ARAP1 (Uncharacterized protein) in Cavia porcellus [H0VIV5]

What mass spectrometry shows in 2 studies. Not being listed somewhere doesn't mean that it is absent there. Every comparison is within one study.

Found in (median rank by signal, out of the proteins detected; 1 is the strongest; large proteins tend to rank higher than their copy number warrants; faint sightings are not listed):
choroid — #580 of 6700 (1 study)
sclera — #860 of 6100 (1 study)

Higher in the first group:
aortic constriction plus isoproterenol heart failure vs sham control [left ventricle free wall of guinea pig hearts]: 1.3-fold (n=4)